**LOC100780895 Cupin type-1 domain-containing protein in Glycine max**

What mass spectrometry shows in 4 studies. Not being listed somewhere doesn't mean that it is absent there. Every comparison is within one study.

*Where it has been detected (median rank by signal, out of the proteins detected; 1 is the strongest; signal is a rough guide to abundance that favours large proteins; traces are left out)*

alternative protein food — no. 65 of 4300 (1 study)
tempeh (microbial community with Glycine max) — no. 88 of 1100 (1 study)
miso (microbial community with Glycine max) — no. 120 of 1200 (1 study)
radicle — no. 380 of 3100 (1 study)
tofu — no. 620 of 1300 (1 study)
seed — no. 1000 of 3500 (1 study)

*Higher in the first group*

50 mM CaCl2 vs water — radicles of germinating soybean seeds — 4x (n=3)